## Saccharomyces cerevisiae RPS12 (Small ribosomal subunit protein eS12)

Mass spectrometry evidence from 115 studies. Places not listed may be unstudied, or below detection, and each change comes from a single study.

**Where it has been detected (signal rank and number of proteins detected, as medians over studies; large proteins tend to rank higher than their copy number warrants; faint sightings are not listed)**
- cultured cells	#94 of 2700 (98 studies, middle half 62 to 160)
- meiotic cells	#150 of 2600 (1 study)
- colonies	#200 of 2500 (1 study)
- yeast bread (Triticum aestivum with Saccharomyces cerevisiae)	#450 of 1400 (1 study)

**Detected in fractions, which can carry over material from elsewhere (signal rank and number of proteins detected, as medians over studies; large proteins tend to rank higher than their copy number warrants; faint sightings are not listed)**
- cultured cells, 1,000 g pellet	#35 of 3900 (1 study)
- cultured cells, 24,000 g pellet	#33 of 3400 (1 study)
- cultured cells, 12,000 g pellet	#34 of 3600 (1 study)
- cultured cells, 6,000 g pellet	#40 of 4000 (1 study)
- cultured cells, nucleus	#37 of 3300 (1 study)
- cultured cells, cytosol	#35 of 2600 (1 study)
- cultured cells, 3,000 g pellet	#55 of 3900 (1 study)
- cultured cells, ribosomes	#40 of 1900 (1 study)
- cultured cells, 78,000 g pellet	#49 of 2800 (1 study)
- cultured cells, size-exclusion fraction 5 (high molecular weight)	#26 of 610 (1 study)
- cultured cells, insoluble fraction	#59 of 3000 (2 studies, 56 to 62)
- cultured cells, size-exclusion fraction 6 (high molecular weight)	#30 of 580 (1 study)
- cultured cells, polysome fraction F3	#46 of 840 (1 study)
- cultured cells, polysome fraction F4	#50 of 810 (1 study)
- cultured cells, monosome fraction F1	#59 of 1000 (1 study)
- cultured cells, soluble fraction	#90 of 2200 (4 studies, 25 to 170)
- cultured cells, heavy polysome fraction F5	#52 of 680 (1 study)
- cultured cells, polysome fraction F2 (disomes)	#67 of 920 (1 study)
- cultured cells, vacuoles	#170 of 2000 (2 studies, 160 to 170)
- cultured cells, mitochondria	#200 of 2900 (4 studies, 120 to 660)
- cultured cells, crude membranes	#350 of 3500 (1 study)
- cultured cells, chromatin	#400 of 4300 (2 studies, 200 to 600)

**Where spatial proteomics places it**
- ribosome	yeast cells

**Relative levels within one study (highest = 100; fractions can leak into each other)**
- fractions of cultured cells: crude membranes 100, whole 72, ER membranes, Rtn1 immunoisolation 32, carbonate-washed membranes 9
- fractions of cultured cells: 100 kDa filter retentate 100, 30 kDa filter retentate 29, 50 kDa filter retentate 23
- fractions of cultured cells: 78,000 g pellet 100, 24,000 g pellet 47, cytosol 44, 1,000 g pellet 32, down to 6,000 g pellet 21

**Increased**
- nitrogen limitation (C/N 30) vs carbon limitation, in Saccharomyces cerevisiae chemostat cultures at dilution rate 0.2 per hour: 2× (n=2)
- nitrogen limitation (C/N 50) vs carbon limitation, in Saccharomyces cerevisiae chemostat cultures at dilution rate 0.2 per hour: 2.3× (n=2)
- Zeocin vs untreated, in wild-type cells, in chromatin fraction of alpha-factor G1-arrested Saccharomyces cerevisiae cells: 1.5× (n=3)
- 0.45 mM H2O2 (15 min) vs untreated, monosome fraction, in sucrose gradient fractions of formaldehyde-crosslinked cytoplasmic extracts from Saccharomyces cerevisiae BY4741 cells: 5.5× (n=4)
- 10 mM 3-AT (15 min) vs untreated, monosome fraction, in sucrose gradient fractions of formaldehyde-crosslinked cytoplasmic extracts from Saccharomyces cerevisiae BY4741 cells: 7.8× (n=4)
- 2 h recovery vs YPE growth, wild type, in Saccharomyces cerevisiae cells: 1.6× (n=3)
- atg13 deletion vs wild type, both under nitrogen starvation, in Saccharomyces cerevisiae W303-derived yeast cells: 1.5× (n=3)

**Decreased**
- tunicamycin (4 h) vs untreated, in wild-type Saccharomyces cerevisiae cells grown in SCD medium: 1.7× (n=4)
- tunicamycin (4 h) vs untreated, in rpn4 deletion cells, in wild-type Saccharomyces cerevisiae cells grown in SCD medium: 1.6× (n=4)
- Hsf1 depletion with Msn2/Msn4 deletion vs wild type, at 37 °C for 60 min, in Saccharomyces cerevisiae cells: 1.8× (n=3)
- 8 mM DTT (2 h) vs untreated, in whole-cell homogenate of Saccharomyces cerevisiae (strain SSY122) cells grown in SCD medium: 1.8× (n=3)
- 2 ug/ml tunicamycin (3 h) vs untreated, in whole-cell homogenate of Saccharomyces cerevisiae (strain SSY122) cells grown in SCD medium: 1.5× (n=3)
- ethanol vs glucose as carbon source, wild type, in Saccharomyces cerevisiae cells: 1.7× (n=4)

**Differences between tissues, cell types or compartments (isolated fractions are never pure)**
- pellet vs supernatant fraction, unstressed, in high-speed sedimentation fractions of cross-linked lysate of Saccharomyces cerevisiae cells expressing Myc-tagged Tpk3: 6.1× lower (n=3)
- Elo3-isolated ER membranes vs whole cell lysate, in Saccharomyces cerevisiae cells expressing Elo3 bait grown in SCD complete medium: 4.2× lower (n=3)
- Rtn1-isolated ER membranes vs whole cell lysate, in Saccharomyces cerevisiae cells expressing Rtn1 bait grown in SCD complete medium: 3.7× lower (n=3)